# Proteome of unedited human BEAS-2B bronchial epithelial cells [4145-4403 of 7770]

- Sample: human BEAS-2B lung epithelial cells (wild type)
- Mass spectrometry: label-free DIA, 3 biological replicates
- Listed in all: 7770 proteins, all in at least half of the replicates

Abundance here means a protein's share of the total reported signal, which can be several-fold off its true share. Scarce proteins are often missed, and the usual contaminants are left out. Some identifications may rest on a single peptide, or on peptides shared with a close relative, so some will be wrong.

| Symbol | Protein | Amount (ppm) |
| --- | --- | --- |
| RGP1 | RAB6A-GEF complex partner protein 2 | 22 |
| FTL | Ferritin light chain | 22 |
| PTDSS1 | Phosphatidylserine synthase 1 | 22 |
| ASS1 | Argininosuccinate synthase | 22 |
| IVNS1ABP | Influenza virus NS1A-binding protein | 22 |
| PEAK1 | Inactive tyrosine-protein kinase PEAK1 | 22 |
| NLE1 | Notchless protein homolog 1 | 22 |
| CNOT2 | CCR4-NOT transcription complex subunit 2 | 22 |
| PIP4K2C | Phosphatidylinositol 5-phosphate 4-kinase type-2 gamma | 22 |
| SETD1A | Histone-lysine N-methyltransferase SETD1A | 22 |
| BCAP29 | B-cell receptor-associated protein 29 | 22 |
| MMAB | Corrinoid adenosyltransferase MMAB | 22 |
| SLC6A6 | Sodium- and chloride-dependent taurine transporter | 22 |
| OS9 | Protein OS-9 | 22 |
| XPO4 | Exportin-4 | 22 |
| NDOR1 | NADPH-dependent diflavin oxidoreductase 1 | 22 |
| RAB4A | Ras-related protein Rab-4A | 22 |
| CENPC | Centromere protein C | 22 |
| SMYD3 | Histone-lysine N-methyltransferase SMYD3 | 22 |
| GFOD2 | Glucose-fructose oxidoreductase domain-containing protein 2 | 22 |
| KIN | DNA/RNA-binding protein KIN17 | 22 |
| SLTM | SAFB-like transcription modulator | 22 |
| SCAMP3 | Secretory carrier-associated membrane protein 3 | 22 |
| TUFT1 | Tuftelin | 22 |
| DMAC2L | ATP synthase subunit s, mitochondrial | 22 |
| CBLL1 | E3 ubiquitin-protein ligase Hakai | 22 |
| IPO8 | Importin-8 | 22 |
| TSC2 | Tuberin | 21 |
| AP4M1 | AP-4 complex subunit mu-1 | 21 |
| TBC1D10A | TBC1 domain family member 10A | 21 |
| LEMD3 | Inner nuclear membrane protein Man1 | 21 |
| MTPN | Myotrophin | 21 |
| Q6ZSR9 | Uncharacterized protein FLJ45252 | 21 |
| WDR75 | WD repeat-containing protein 75 | 21 |
| SYTL4 | Synaptotagmin-like protein 4 | 21 |
| HEATR5B | HEAT repeat-containing protein 5B | 21 |
| MIS12 | Protein MIS12 homolog | 21 |
| HSDL1 | Inactive hydroxysteroid dehydrogenase-like protein 1 | 21 |
| SKA1 | SKA complex subunit 1 | 21 |
| STX1B | Syntaxin-1B | 21 |
| ZNF445 | Zinc finger protein 445 | 21 |
| RB1CC1 | RB1-inducible coiled-coil protein 1 | 21 |
| CTDP1 | RNA polymerase II subunit A C-terminal domain phosphatase | 21 |
| TIMELESS | Protein timeless homolog | 21 |
| ACTR1B | Beta-centractin | 21 |
| CKLF | Chemokine-like factor | 21 |
| BECN1 | Beclin-1 | 21 |
| XIAP | E3 ubiquitin-protein ligase XIAP | 21 |
| MBNL1 | Muscleblind-like protein 1 | 21 |
| ELK1 | ETS domain-containing protein Elk-1 | 21 |
| GRK6 | G protein-coupled receptor kinase 6 | 21 |
| CRIP2 | Cysteine-rich protein 2 | 21 |
| SLC38A1 | Sodium-coupled neutral amino acid symporter 1 | 21 |
| ANKZF1 | tRNA endonuclease ANKZF1 | 21 |
| RAB11FIP5 | Rab11 family-interacting protein 5 | 21 |
| TSPAN9 | Tetraspanin-9 | 21 |
| ADAM17 | Disintegrin and metalloproteinase domain-containing protein 17 | 21 |
| FADS3 | Fatty acid desaturase 3 | 21 |
| GATB | Glutamyl-tRNA(Gln) amidotransferase subunit B, mitochondrial | 21 |
| TJAP1 | Tight junction-associated protein 1 | 21 |
| INIP | SOSS complex subunit C | 21 |
| RPP38 | Ribonuclease P protein subunit p38 | 21 |
| GINS1 | DNA replication complex GINS protein PSF1 | 21 |
| PDXP | Chronophin | 21 |
| MGST3 | Glutathione S-transferase 3, mitochondrial | 21 |
| CD14 | Monocyte differentiation antigen CD14 | 21 |
| FER | Tyrosine-protein kinase Fer | 21 |
| CHEK1 | Serine/threonine-protein kinase Chk1 | 21 |
| FANCD2 | Fanconi anemia group D2 protein | 21 |
| CYP1B1 | Cytochrome P450 1B1 | 21 |
| POLE | DNA polymerase epsilon catalytic subunit A | 21 |
| MED15 | Mediator of RNA polymerase II transcription subunit 15 | 21 |
| MINDY3 | Ubiquitin carboxyl-terminal hydrolase MINDY-3 | 21 |
| SCAF11 | Protein SCAF11 | 21 |
| HINT3 | Adenosine 5'-monophosphoramidase HINT3 | 21 |
| CBS | Cystathionine beta-synthase | 21 |
| ZC3H4 | Zinc finger CCCH domain-containing protein 4 | 21 |
| KIF13A | Kinesin-like protein KIF13A | 21 |
| SYS1 | Protein SYS1 homolog | 21 |
| NADK2 | NAD kinase 2, mitochondrial | 21 |
| SEC22A | Vesicle-trafficking protein SEC22a | 21 |
| TEAD1 | Transcriptional enhancer factor TEF-1 | 21 |
| PCCA | Propionyl-CoA carboxylase alpha chain, mitochondrial | 21 |
| ATF2 | Cyclic AMP-dependent transcription factor ATF-2 | 21 |
| ADGRG6 | Adhesion G-protein coupled receptor G6 | 21 |
| COG4 | Conserved oligomeric Golgi complex subunit 4 | 21 |
| PRRC2B | Protein PRRC2B | 21 |
| CASKIN2 | Caskin-2 | 21 |
| CHD3 | Chromodomain-helicase-DNA-binding protein 3 | 21 |
| VPS37B | Vacuolar protein sorting-associated protein 37B | 21 |
| USP32 | Ubiquitin carboxyl-terminal hydrolase 32 | 21 |
| KCTD12 | BTB/POZ domain-containing protein KCTD12 | 21 |
| DDX49 | Probable ATP-dependent RNA helicase DDX49 | 21 |
| SLC12A9 | Solute carrier family 12 member 9 | 21 |
| CUL7 | Cullin-7 | 21 |
| MX1 | Interferon-induced GTP-binding protein Mx1 | 21 |
| WDR46 | WD repeat-containing protein 46 | 21 |
| CHCHD1 | Small ribosomal subunit protein mS37 | 21 |
| TRAPPC12 | Trafficking protein particle complex subunit 12 | 21 |
| SHARPIN | Sharpin | 21 |
| RNF167 | E3 ubiquitin-protein ligase RNF167 | 21 |
| RIOX1 | Ribosomal oxygenase 1 | 21 |
| REEP4 | Receptor expression-enhancing protein 4 | 21 |
| VAC14 | Protein VAC14 homolog | 21 |
| VPS13C | Intermembrane lipid transfer protein VPS13C | 21 |
| UTP4 | U3 small nucleolar RNA-associated protein 4 homolog | 21 |
| NBAS | NBAS subunit of NRZ tethering complex | 21 |
| CUEDC2 | CUE domain-containing protein 2 | 21 |
| PPP1R12C | Protein phosphatase 1 regulatory subunit 12C | 21 |
| TIMP3 | Metalloproteinase inhibitor 3 | 21 |
| AGPAT5 | 1-acyl-sn-glycerol-3-phosphate acyltransferase epsilon | 21 |
| GOLGA7 | Golgin subfamily A member 7 | 21 |
| NPAS2 | Neuronal PAS domain-containing protein 2 | 21 |
| BCL2L13 | Bcl-2-like protein 13 | 21 |
| RBMX2 | RNA-binding motif protein, X-linked 2 | 21 |
| PPAN | Suppressor of SWI4 1 homolog | 21 |
| MPST | 3-mercaptopyruvate sulfurtransferase | 21 |
| RAB8A | Ras-related protein Rab-8A | 21 |
| PHF2 | Lysine-specific demethylase PHF2 | 21 |
| WDR76 | WD repeat-containing protein 76 | 21 |
| MPP7 | MAGUK p55 subfamily member 7 | 20 |
| BCS1L | Mitochondrial chaperone BCS1 | 20 |
| CXADR | Coxsackievirus and adenovirus receptor | 20 |
| SHOC2 | Leucine-rich repeat protein SHOC-2 | 20 |
| SETD2 | Histone-lysine N-methyltransferase SETD2 | 20 |
| SUFU | Suppressor of fused homolog | 20 |
| DPH2 | 2-(3-amino-3-carboxypropyl)histidine synthase subunit 2 | 20 |
| PTK2B | Protein-tyrosine kinase 2-beta | 20 |
| EML5 | Echinoderm microtubule-associated protein-like 5 | 20 |
| GALT | Galactose-1-phosphate uridylyltransferase | 20 |
| C4A/C4B | Complement C4-A | 20 |
| SMG5 | Nonsense-mediated mRNA decay factor SMG5 | 20 |
| SPTBN2 | Spectrin beta chain, non-erythrocytic 2 | 20 |
| POLR3C | DNA-directed RNA polymerase III subunit RPC3 | 20 |
| CEBPB | CCAAT/enhancer-binding protein beta | 20 |
| FBRSL1 | Fibrosin-1-like protein | 20 |
| UXT | Protein UXT | 20 |
| MRPL28 | Large ribosomal subunit protein bL28m | 20 |
| SORT1 | Sortilin | 20 |
| LIMD1 | LIM domain-containing protein 1 | 20 |
| RFX5 | DNA-binding protein RFX5 | 20 |
| ANAPC5 | Anaphase-promoting complex subunit 5 | 20 |
| IFT74 | Intraflagellar transport protein 74 homolog | 20 |
| MSLN | Mesothelin | 20 |
| NCAPH2 | Condensin-2 complex subunit H2 | 20 |
| CDK5RAP1 | Mitochondrial tRNA methylthiotransferase CDK5RAP1 | 20 |
| PPT2 | Lysosomal thioesterase PPT2 | 20 |
| MMADHC | Cobalamin trafficking protein CblD | 20 |
| MTPAP | Poly(A) RNA polymerase, mitochondrial | 20 |
| STRADA | STE20-related kinase adapter protein alpha | 20 |
| MRPL15 | Large ribosomal subunit protein uL15m | 20 |
| GTF2E2 | Transcription initiation factor IIE subunit beta | 20 |
| POP4 | Ribonuclease P protein subunit p29 | 20 |
| LIG4 | DNA ligase 4 | 20 |
| ANKRD28 | Serine/threonine-protein phosphatase 6 regulatory ankyrin repeat subunit A | 20 |
| NKAPL/NKAP | NKAP-like protein | 20 |
| CPZ | Carboxypeptidase Z | 20 |
| SNX30 | Sorting nexin-30 | 20 |
| ADGRL2 | Adhesion G protein-coupled receptor L2 | 20 |
| VAMP2 | Vesicle-associated membrane protein 2 | 20 |
| ZCCHC8 | Zinc finger CCHC domain-containing protein 8 | 20 |
| APAF1 | Apoptotic protease-activating factor 1 | 20 |
| TXNIP | Thioredoxin-interacting protein | 20 |
| PNMA2 | Paraneoplastic antigen Ma2 | 20 |
| CMSS1 | Protein CMSS1 | 20 |
| DTNBP1 | Dysbindin | 20 |
| IQSEC1 | IQ motif and SEC7 domain-containing protein 1 | 20 |
| CNOT11 | CCR4-NOT transcription complex subunit 11 | 20 |
| SELENOO | Protein adenylyltransferase SelO, mitochondrial | 20 |
| MCM3AP | Germinal-center associated nuclear protein | 20 |
| CORO2A | Coronin-2A | 20 |
| NOL11 | Nucleolar protein 11 | 20 |
| VPS51 | Vacuolar protein sorting-associated protein 51 homolog | 20 |
| SDF4 | 45 kDa calcium-binding protein | 20 |
| RECQL5 | ATP-dependent DNA helicase Q5 | 20 |
| APLP2 | Amyloid beta precursor like protein 2 | 20 |
| SYTL2 | Synaptotagmin-like protein 2 | 20 |
| PON2 | Serum paraoxonase/arylesterase 2 | 20 |
| ARHGEF12 | Rho guanine nucleotide exchange factor 12 | 20 |
| MRPS30 | Large ribosomal subunit protein mL65 | 20 |
| TANC2 | Protein TANC2 | 20 |
| EIF1AD | Probable RNA-binding protein EIF1AD | 20 |
| WNT5B | Protein Wnt-5b | 20 |
| ELP4 | Elongator complex protein 4 | 20 |
| ATP6AP2 | Renin receptor | 20 |
| METTL16 | RNA N(6)-adenosine-methyltransferase METTL16 | 20 |
| BNIP2 | BCL2/adenovirus E1B 19 kDa protein-interacting protein 2 | 20 |
| DCTN5 | Dynactin subunit 5 | 20 |
| PARP10 | Protein mono-ADP-ribosyltransferase PARP10 | 20 |
| UBR1 | E3 ubiquitin-protein ligase UBR1 | 20 |
| LMCD1 | LIM and cysteine-rich domains protein 1 | 20 |
| BCL7A | B-cell CLL/lymphoma 7 protein family member A | 20 |
| DDI2 | Protein DDI1 homolog 2 | 20 |
| PKP3 | Plakophilin-3 | 20 |
| RNF113A | E3 ubiquitin-protein ligase RNF113A | 20 |
| ZNF346 | Zinc finger protein 346 | 20 |
| ANAPC4 | Anaphase-promoting complex subunit 4 | 20 |
| UTP15 | U3 small nucleolar RNA-associated protein 15 homolog | 20 |
| NOA1 | Nitric oxide-associated protein 1 | 20 |
| ANTXR1 | Anthrax toxin receptor 1 | 20 |
| ZCCHC3 | Zinc finger CCHC domain-containing protein 3 | 20 |
| SDC1 | Syndecan-1 | 20 |
| IRF2BP1 | Interferon regulatory factor 2-binding protein 1 | 20 |
| DCAF15 | DDB1- and CUL4-associated factor 15 | 20 |
| KHDC4 | KH homology domain-containing protein 4 | 20 |
| UBE2G1 | Ubiquitin-conjugating enzyme E2 G1 | 20 |
| OVCA2 | Esterase OVCA2 | 20 |
| MAP2K4 | Dual specificity mitogen-activated protein kinase kinase 4 | 20 |
| LOX | Protein-lysine 6-oxidase | 20 |
| CD9 | CD9 antigen | 20 |
| METTL26 | Methyltransferase-like 26 | 20 |
| USP22 | Ubiquitin carboxyl-terminal hydrolase 22 | 20 |
| FANCA | Fanconi anemia group A protein | 20 |
| GTF2A2 | Transcription initiation factor IIA subunit 2 | 19 |
| ALG8 | Dolichyl pyrophosphate Glc1Man9GlcNAc2 alpha-1,3-glucosyltransferase | 19 |
| MEIS2 | Homeobox protein Meis2 | 19 |
| SFSWAP | Splicing factor, suppressor of white-apricot homolog | 19 |
| MTG1 | Mitochondrial ribosome-associated GTPase 1 | 19 |
| TBC1D4 | TBC1 domain family member 4 | 19 |
| DNAJC5 | DnaJ homolog subfamily C member 5 | 19 |
| MED13 | Mediator of RNA polymerase II transcription subunit 13 | 19 |
| PIP4K2A | Phosphatidylinositol 5-phosphate 4-kinase type-2 alpha | 19 |
| APH1A | Gamma-secretase subunit APH-1A | 19 |
| H2AC11/H2AC7/H2AC20/… | Histone H2A type 1 | 19 |
| COPS7B | COP9 signalosome complex subunit 7b | 19 |
| ISG20L2 | Interferon-stimulated 20 kDa exonuclease-like 2 | 19 |
| GPN3 | GPN-loop GTPase 3 | 19 |
| HEBP2 | Heme-binding protein 2 | 19 |
| HAUS7 | HAUS augmin-like complex subunit 7 | 19 |
| PIEZO1 | Piezo-type mechanosensitive ion channel component 1 | 19 |
| CLGN | Calmegin | 19 |
| DPY19L4 | Probable C-mannosyltransferase DPY19L4 | 19 |
| MRPS14 | Small ribosomal subunit protein uS14m | 19 |
| CENPX | Centromere protein X | 19 |
| NFASC | Neurofascin | 19 |
| WDR4 | tRNA (guanine-N(7)-)-methyltransferase non-catalytic subunit WDR4 | 19 |
| MET | Hepatocyte growth factor receptor | 19 |
| BPTF | Nucleosome-remodeling factor subunit BPTF | 19 |
| MITD1 | MIT domain-containing protein 1 | 19 |
| RHOC | Rho-related GTP-binding protein RhoC | 19 |
| APOOL | MICOS complex subunit MIC27 | 19 |
| ELAVL2 | ELAV-like protein 2 | 19 |
| TIMP2 | Metalloproteinase inhibitor 2 | 19 |
| ZMYND8 | MYND-type zinc finger-containing chromatin reader ZMYND8 | 19 |
| BRCA1 | Breast cancer type 1 susceptibility protein | 19 |
| KIF3B | Kinesin-like protein KIF3B | 19 |
| MSI2 | RNA-binding protein Musashi homolog 2 | 19 |
| PDCD2L | Programmed cell death protein 2-like | 19 |
| AAGAB | Alpha- and gamma-adaptin-binding protein p34 | 19 |
| GTSE1 | G2 and S phase-expressed protein 1 | 19 |
| DHX8 | ATP-dependent RNA helicase DHX8 | 19 |
| GTF2H2 | General transcription factor IIH subunit 2 | 19 |
| SCARB1 | Scavenger receptor class B member 1 | 19 |
| INPP5K | Inositol polyphosphate 5-phosphatase K | 19 |
| SNIP1 | Smad nuclear-interacting protein 1 | 19 |
| FNBP1L | Formin-binding protein 1-like | 19 |
| MRTFA | Myocardin-related transcription factor A | 19 |
| PRUNE1 | Exopolyphosphatase PRUNE1 | 19 |
| ESCO2 | N-acetyltransferase ESCO2 | 19 |